Title: SAP7 Zinc finger A20 and AN1 domain-containing stress-associated protein 7 in Arabidopsis thaliana

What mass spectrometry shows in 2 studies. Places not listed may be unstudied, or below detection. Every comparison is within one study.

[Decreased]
• carbon starvation vs control with carbon, in Arabidopsis thaliana Col-0 plants: quantified only in control (n=4)
• carbon starvation vs control with carbon, in atg5 knockout, in Arabidopsis thaliana plants: 4.2-fold (n=4)
• carbon starvation vs control with carbon, in atg7 knockout, in Arabidopsis thaliana plants: 3.9-fold (n=4)
• carbon starvation vs control with carbon, in atg8 nine-gene mutant, in Arabidopsis thaliana plants: 2.3-fold (n=4)

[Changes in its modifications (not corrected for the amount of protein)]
• K53 ubiquitination (K-ε-GG) (Q9SZ69): dexamethasone (10 µM, 6 h, VND7 induction) vs mock, in VND7-VP16-GR line, in 10-day-old Arabidopsis thaliana seedlings: 3.4-fold higher (n=4)